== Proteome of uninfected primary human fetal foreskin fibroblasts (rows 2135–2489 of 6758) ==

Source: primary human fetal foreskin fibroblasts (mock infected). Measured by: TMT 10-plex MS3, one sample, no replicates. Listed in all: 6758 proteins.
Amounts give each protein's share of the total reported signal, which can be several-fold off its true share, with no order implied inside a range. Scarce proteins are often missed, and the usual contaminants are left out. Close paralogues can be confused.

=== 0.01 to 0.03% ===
gene_name	protein_name
ABI2	Abl interactor 2
ABLIM1	Actin-binding LIM protein 1
ABR	Active breakpoint cluster region-related protein
ADD3	Gamma-adducin
ADSL	Adenylosuccinate lyase
ADSS2	Adenylosuccinate synthetase isozyme 2
AGA	N(4)-(beta-N-acetylglucosaminyl)-L-asparaginase
AGO4	Protein argonaute-4
AHCYL1	S-adenosylhomocysteine hydrolase-like protein 1
AK2	Adenylate kinase 2, mitochondrial
AKAP8L	A-kinase anchor protein 8-like
AKR1C3	Aldo-keto reductase family 1 member C3
ALDH2	Aldehyde dehydrogenase, mitochondrial
ALG2	Alpha-1,3/1,6-mannosyltransferase ALG2
APEH	Acylamino-acid-releasing enzyme
APOL2	Apolipoprotein L2
ARFGEF2	Brefeldin A-inhibited guanine nucleotide-exchange protein 2
ARHGAP5	Rho GTPase-activating protein 5
ARHGEF11	Rho guanine nucleotide exchange factor 11
ARID1A	AT-rich interactive domain-containing protein 1A
ARID2	AT-rich interactive domain-containing protein 2
ARL3	ADP-ribosylation factor-like protein 3
ARMCX3	Armadillo repeat-containing X-linked protein 3
ASAH1	Acid ceramidase
ATL1	Atlastin-1
ATP5IF1	ATPase inhibitor, mitochondrial
ATP5PF	ATP synthase peripheral stalk subunit F6, mitochondrial
ATP5PO	ATP synthase peripheral stalk subunit OSCP, mitochondrial
ATXN10	Ataxin-10
B2M	Beta-2-microglobulin
B4GALT4	Beta-1,4-galactosyltransferase 4
BAG3	BAG family molecular chaperone regulator 3
BAG5	BAG family molecular chaperone regulator 5
BCR	Breakpoint cluster region protein
BLVRA	Biliverdin reductase A
BPTF	Nucleosome-remodeling factor subunit BPTF
BRCC3	Lys-63-specific deubiquitinase BRCC36
BSG	Basigin
BTF3L4	Transcription factor BTF3 homolog 4
C19orf53	Leydig cell tumor 10 kDa protein homolog
CCDC88A	Girdin
CCDC93	Coiled-coil domain-containing protein 93
CD46	Membrane cofactor protein
CDC16	Cell division cycle protein 16 homolog
CDC40	Pre-mRNA-processing factor 17
CDK12	Cyclin-dependent kinase 12
CEBPB	CCAAT/enhancer-binding protein beta
CERT1	Ceramide transfer protein
CIAPIN1	Anamorsin
CLCN7	H(+)/Cl(-) exchange transporter 7
COG3	Conserved oligomeric Golgi complex subunit 3
COG5	Conserved oligomeric Golgi complex subunit 5
COL14A1	Collagen alpha-1(XIV) chain
COL7A1	Collagen alpha-1(VII) chain
COMMD3	COMM domain-containing protein 3
COMT	Catechol O-methyltransferase
COPS6	COP9 signalosome complex subunit 6
COX5A	Cytochrome c oxidase subunit 5A, mitochondrial
CPPED1	Serine/threonine-protein phosphatase CPPED1
CPSF4	Cleavage and polyadenylation specificity factor subunit 4
CRABP2	Cellular retinoic acid-binding protein 2
CRMP1	Dihydropyrimidinase-related protein 1
CRYZL1	Quinone oxidoreductase-like protein 1
CSTB	Cystatin-B
CTDP1	RNA polymerase II subunit A C-terminal domain phosphatase
CTSK	Cathepsin K
CWC22	Pre-mRNA-splicing factor CWC22 homolog
CYB5R2	NADH-cytochrome b5 reductase 2
DAPK3	Death-associated protein kinase 3
DCTD	Deoxycytidylate deaminase
DCUN1D3	DCN1-like protein 3
DDX10	Probable ATP-dependent RNA helicase DDX10
DDX56	Probable ATP-dependent RNA helicase DDX56
DENR	Density-regulated protein
DHX16	Pre-mRNA-splicing factor ATP-dependent RNA helicase DHX16
DIAPH2	Protein diaphanous homolog 2
DNAJB11	DnaJ homolog subfamily B member 11
DNAJC11	DnaJ homolog subfamily C member 11
DYNC1I2	Cytoplasmic dynein 1 intermediate chain 2
DYNLL2	Dynein light chain 2, cytoplasmic
EEF1E1	Eukaryotic translation elongation factor 1 epsilon-1
EHMT1	Histone-lysine N-methyltransferase EHMT1
EIF1AX	Eukaryotic translation initiation factor 1A, X-chromosomal
EIF2B3	Translation initiation factor eIF2B subunit gamma
EIF3K	Eukaryotic translation initiation factor 3 subunit K
ELOC	Elongin-C
EML1	Echinoderm microtubule-associated protein-like 1
EPM2AIP1	EPM2A-interacting protein 1
EPN1	Epsin-1
ERCC3	General transcription and DNA repair factor IIH helicase/translocase subunit XPB
ESYT2	Extended synaptotagmin-2
ETHE1	Persulfide dioxygenase ETHE1, mitochondrial
EXOSC3	Exosome complex component RRP40
EXOSC5	Exosome complex component RRP46
FAF1	FAS-associated factor 1
FAM136A	Protein FAM136A
FAM3C	Protein FAM3C
FAM91A1	Protein FAM91A1
FASTKD2	FAST kinase domain-containing protein 2, mitochondrial
FHIP2A	FHF complex subunit HOOK interacting protein 2A
FHOD1	FH1/FH2 domain-containing protein 1
FKBP11	Peptidyl-prolyl cis-trans isomerase FKBP11
FNTA	Protein farnesyltransferase/geranylgeranyltransferase type-1 subunit alpha
FUT8	Alpha-(1,6)-fucosyltransferase
FYTTD1	UAP56-interacting factor
GAA	Lysosomal alpha-glucosidase
GALK1	Galactokinase
GATAD2A	Transcriptional repressor p66-alpha
GCC1	GRIP and coiled-coil domain-containing protein 1
GFM2	Ribosome-releasing factor 2, mitochondrial
GLE1	mRNA export factor GLE1
GLT8D2	Glycosyltransferase 8 domain-containing protein 2
GLYR1	Cytokine-like nuclear factor N-PAC
GM2A	Ganglioside GM2 activator
GRHPR	Glyoxylate reductase/hydroxypyruvate reductase
GTF2F1	General transcription factor IIF subunit 1
GTF2F2	General transcription factor IIF subunit 2
HELLS	Lymphoid-specific helicase
HIP1R	Huntingtin-interacting protein 1-related protein
HMGCS1	Hydroxymethylglutaryl-CoA synthase, cytoplasmic
HMGN1	Non-histone chromosomal protein HMG-14
HMGN3	High mobility group nucleosome-binding domain-containing protein 3
HMOX2	Heme oxygenase 2
HOOK3	Protein Hook homolog 3
HPRT1	Hypoxanthine-guanine phosphoribosyltransferase
HRAS	GTPase HRas
HTATIP2	Protein HTATIP2
IGFBP7	Insulin-like growth factor-binding protein 7
IKBKB	Inhibitor of nuclear factor kappa-B kinase subunit beta
ILKAP	Integrin-linked kinase-associated serine/threonine phosphatase 2C
IMPA1	Inositol monophosphatase 1
INTS13	Integrator complex subunit 13
IRF2BPL	Probable E3 ubiquitin-protein ligase IRF2BPL
ISCU	Iron-sulfur cluster assembly enzyme ISCU
ITPA	Inosine triphosphate pyrophosphatase
ITPR1	Inositol 1,4,5-trisphosphate-gated calcium channel ITPR1
JCAD	Junctional cadherin 5-associated protein
JPT1	Jupiter microtubule associated homolog 1
KDM1A	Lysine-specific histone demethylase 1A
KDM2A	Lysine-specific demethylase 2A
KIF5A	Kinesin heavy chain isoform 5A
KPNA2	Importin subunit alpha-1
KYAT3	Kynurenine--oxoglutarate transaminase 3
LACTB2	Endoribonuclease LACTB2
LDLR	Low-density lipoprotein receptor
LLPH	Protein LLP homolog
LSG1	Large subunit GTPase 1 homolog
LTV1	Protein LTV1 homolog
LUC7L	Putative RNA-binding protein Luc7-like 1
MAD1L1	Mitotic spindle assembly checkpoint protein MAD1
MAP4K3	Mitogen-activated protein kinase kinase kinase kinase 3
MAPKAPK2	MAP kinase-activated protein kinase 2
MAPRE3	Microtubule-associated protein RP/EB family member 3
MARK2	Serine/threonine-protein kinase MARK2
MECP2	Methyl-CpG-binding protein 2
METAP1	Methionine aminopeptidase 1
MFN1	Mitofusin-1
MIA2	Melanoma inhibitory activity protein 2
MICAL2	[F-actin]-monooxygenase MICAL2
MINPP1	Multiple inositol polyphosphate phosphatase 1
MIPEP	Mitochondrial intermediate peptidase
MORC2	ATPase MORC2
MORC3	MORC family CW-type zinc finger protein 3
MPHOSPH10	U3 small nucleolar ribonucleoprotein protein MPP10
MRPL16	Large ribosomal subunit protein uL16m
MRPL19	Large ribosomal subunit protein bL19m
MRPL37	Large ribosomal subunit protein mL37
MRPL4	Large ribosomal subunit protein uL4m
MRPL40	Large ribosomal subunit protein mL40
MRPL58	Large ribosomal subunit protein mL62
MRPS17	Small ribosomal subunit protein uS17m
MRPS27	Small ribosomal subunit protein mS27
MRPS9	Small ribosomal subunit protein uS9m
MSI2	RNA-binding protein Musashi homolog 2
MTCH2	Mitochondrial carrier homolog 2
MTPAP	Poly(A) RNA polymerase, mitochondrial
MVB12A	Multivesicular body subunit 12A
NAA25	N-alpha-acetyltransferase 25, NatB auxiliary subunit
NAB2	NGFI-A-binding protein 2
NARS2	Asparaginyl-tRNA synthetase
NCBP3	Nuclear cap-binding protein subunit 3
NCOR1	Nuclear receptor corepressor 1
NDUFA6	NADH dehydrogenase [ubiquinone] 1 alpha subcomplex subunit 6
NDUFB10	NADH dehydrogenase [ubiquinone] 1 beta subcomplex subunit 10
NEFH	Neurofilament heavy polypeptide
NEFM	Neurofilament medium polypeptide
NELFB	Negative elongation factor B
NEPRO	Nucleolus and neural progenitor protein
NHERF1	Na(+)/H(+) exchange regulatory cofactor NHE-RF1
NHERF2	Na(+)/H(+) exchange regulatory cofactor NHE-RF2
NIPBL	Nipped-B-like protein
NOL8	Nucleolar protein 8
NPLOC4	Nuclear protein localization protein 4 homolog
NSRP1	Nuclear speckle splicing regulatory protein 1
NT5C	5'(3')-deoxyribonucleotidase, cytosolic type
NTPCR	Cancer-related nucleoside-triphosphatase
NUP160	Nuclear pore complex protein Nup160
OXA1L	Mitochondrial inner membrane protein OXA1L
OXSR1	Serine/threonine-protein kinase OSR1
PACS1	Phosphofurin acidic cluster sorting protein 1
PALS1	Protein PALS1
PALS2	Protein PALS2
PANK4	4'-phosphopantetheine phosphatase
PARD3	Partitioning defective 3 homolog
PCBP4	Poly(rC)-binding protein 4
PCCA	Propionyl-CoA carboxylase alpha chain, mitochondrial
PCGF2	Polycomb group RING finger protein 2
PCNP	PEST proteolytic signal-containing nuclear protein
PDE12	2',5'-phosphodiesterase 12
PDPR	Pyruvate dehydrogenase phosphatase regulatory subunit, mitochondrial
PEPD	Xaa-Pro dipeptidase
PEX1	Peroxisomal ATPase PEX1
PFDN1	Prefoldin subunit 1
PHLDB2	Pleckstrin homology-like domain family B member 2
PIGS	GPI-anchor transamidase component PIGS
PIK3R3	Phosphatidylinositol 3-kinase regulatory subunit gamma
PIK3R4	Phosphoinositide 3-kinase regulatory subunit 4
PIP5K1C	Phosphatidylinositol 4-phosphate 5-kinase type-1 gamma
PLAU	Urokinase-type plasminogen activator
PLD1	Phospholipase D1
PLK1	Serine/threonine-protein kinase PLK1
PLRG1	Pleiotropic regulator 1
POLD1	DNA polymerase delta catalytic subunit
POLR3B	DNA-directed RNA polymerase III subunit RPC2
POLR3C	DNA-directed RNA polymerase III subunit RPC3
PPCS	Phosphopantothenate--cysteine ligase
PPIH	Peptidyl-prolyl cis-trans isomerase H
PPP1R21	Protein phosphatase 1 regulatory subunit 21
PPP1R8	Nuclear inhibitor of protein phosphatase 1
PPP2R1B	Serine/threonine-protein phosphatase 2A 65 kDa regulatory subunit A beta isoform
PPP2R5E	Serine/threonine-protein phosphatase 2A 56 kDa regulatory subunit epsilon isoform
PPP4R2	Serine/threonine-protein phosphatase 4 regulatory subunit 2
PPP4R3A	Serine/threonine-protein phosphatase 4 regulatory subunit 3A
PRKAR2B	cAMP-dependent protein kinase type II-beta regulatory subunit
PRKG1	cGMP-dependent protein kinase 1
PRKRA	Interferon-inducible double-stranded RNA-dependent protein kinase activator A
PRNP	Major prion protein
PRPS1	Ribose-phosphate pyrophosphokinase 1
PSMB7	Proteasome subunit beta type-7
PSMD9	26S proteasome non-ATPase regulatory subunit 9
PSME4	Proteasome activator complex subunit 4
PTBP3	Polypyrimidine tract-binding protein 3
PTGR1	Prostaglandin reductase 1
PTP4A1	Protein tyrosine phosphatase type IVA 1
PTPRK	Receptor-type tyrosine-protein phosphatase kappa
Q6ZSR9	Uncharacterized protein FLJ45252
RAB35	Ras-related protein Rab-35
RAB6A	Ras-related protein Rab-6A
RAD21	Double-strand-break repair protein rad21 homolog
RAE1	mRNA export factor RAE1
RASA1	Ras GTPase-activating protein 1
RASA3	Ras GTPase-activating protein 3
RB1	Retinoblastoma-associated protein
RBBP5	Retinoblastoma-binding protein 5
RBMS2	RNA-binding motif, single-stranded-interacting protein 2
RCL1	RNA 3'-terminal phosphate cyclase-like protein
REEP3	Receptor expression-enhancing protein 3
RHOA	Transforming protein RhoA
RIF1	Telomere-associated protein RIF1
RINT1	RAD50-interacting protein 1
RIPOR1	Rho family-interacting cell polarization regulator 1
RMDN2	Regulator of microtubule dynamics protein 2
RMND1	Required for meiotic nuclear division protein 1 homolog
RPL37	Large ribosomal subunit protein eL37
RPL7L1	Ribosomal protein uL30-like
RRAGD	Ras-related GTP-binding protein D
RRP1	Ribosomal RNA processing protein 1 homolog A
RXRB	Retinoic acid receptor RXR-beta
SAR1B	Small COPII coat GTPase SAR1B
SCFD2	Sec1 family domain-containing protein 2
SCYL2	SCY1-like protein 2
SEC61A1	Protein transport protein Sec61 subunit alpha isoform 1
SEL1L	Protein sel-1 homolog 1
SEMA3C	Semaphorin-3C
SEPTIN10	Septin-10
SETD3	Actin-histidine N-methyltransferase
SFXN1	Sideroflexin-1
SGPL1	Sphingosine-1-phosphate lyase 1
SGSH	N-sulphoglucosamine sulphohydrolase
SH3BP4	SH3 domain-binding protein 4
SLC12A2	Solute carrier family 12 member 2
SLC25A11	Mitochondrial 2-oxoglutarate/malate carrier protein
SLC38A2	Sodium-coupled neutral amino acid symporter 2
SLC44A1	Choline transporter-like protein 1
SLC4A1AP	Kanadaptin
SMAP	Small acidic protein
SMARCA2	SWI/SNF-related matrix-associated actin-dependent regulator of chromatin subfamily A member 2
SMPD4	Sphingomyelin phosphodiesterase 4
SNX18	Sorting nexin-18
SNX2	Sorting nexin-2
SRP14	Signal recognition particle 14 kDa protein
SRPK2	SRSF protein kinase 2
SRPRB	Signal recognition particle receptor subunit beta
SRRM1	Serine/arginine repetitive matrix protein 1
SSR1	Translocon-associated protein subunit alpha
SSR4	Translocon-associated protein subunit delta
STARD7	StAR-related lipid transfer protein 7, mitochondrial
STAT2	Signal transducer and activator of transcription 2
STIM1	Stromal interaction molecule 1
STK3	Serine/threonine-protein kinase 3
STRN	Striatin
STX5	Syntaxin-5
STX8	Syntaxin-8
SUGP1	SURP and G-patch domain-containing protein 1
TAOK1	Serine/threonine-protein kinase TAO1
TARDBP	TAR DNA-binding protein 43
TBC1D4	TBC1 domain family member 4
TBC1D5	TBC1 domain family member 5
TBC1D8B	TBC1 domain family member 8B
TBK1	Serine/threonine-protein kinase TBK1
TBL1X	F-box-like/WD repeat-containing protein TBL1X
TBRG4	FAST kinase domain-containing protein 4
TCIRG1	V-type proton ATPase 116 kDa subunit a 3
TEX2	Testis-expressed protein 2
THOC1	THO complex subunit 1
THOC3	THO complex subunit 3
TIGAR	Fructose-2,6-bisphosphatase TIGAR
TM9SF2	Transmembrane 9 superfamily member 2
TMCO3	Transmembrane and coiled-coil domain-containing protein 3
TMED2	Transmembrane emp24 domain-containing protein 2
TMED4	Transmembrane emp24 domain-containing protein 4
TMED5	Transmembrane emp24 domain-containing protein 5
TMEM119	Transmembrane protein 119
TMEM30A	Cell cycle control protein 50A
TMEM87A	Transmembrane protein 87A
TMEM87B	Transmembrane protein 87B
TNPO2	Transportin-2
TRAPPC13	Trafficking protein particle complex subunit 13
TRIP4	Activating signal cointegrator 1
TRMT6	tRNA (adenine(58)-N(1))-methyltransferase non-catalytic subunit TRM6
TTC39C	Tetratricopeptide repeat protein 39C
TUT7	Terminal uridylyltransferase 7
TXNDC9	Thioredoxin domain-containing protein 9
TXNL1	Thioredoxin-like protein 1
TXNL4A	Thioredoxin-like protein 4A
UBE2L3	Ubiquitin-conjugating enzyme E2 L3
UBE2Q1	Ubiquitin-conjugating enzyme E2 Q1
UBE3A	Ubiquitin-protein ligase E3A
UBE4A	Ubiquitin conjugation factor E4 A
UEVLD	Ubiquitin-conjugating enzyme E2 variant 3
UPF2	Regulator of nonsense transcripts 2
USP24	Ubiquitin carboxyl-terminal hydrolase 24
VIRMA	Protein virilizer homolog
VPS26B	Vacuolar protein sorting-associated protein 26B
VTA1	Vacuolar protein sorting-associated protein VTA1 homolog
WDHD1	WD repeat and HMG-box DNA-binding protein 1
WDR26	WD repeat-containing protein 26
WDR91	WD repeat-containing protein 91
XPO7	Exportin-7
YWHAQ	14-3-3 protein theta
ZC3H18	Zinc finger CCCH domain-containing protein 18
ZNF622	Cytoplasmic 60S subunit biogenesis factor ZNF622
ZNF800	Zinc finger protein 800
ZNFX1	NFX1-type zinc finger-containing protein 1
ZPR1	Zinc finger protein ZPR1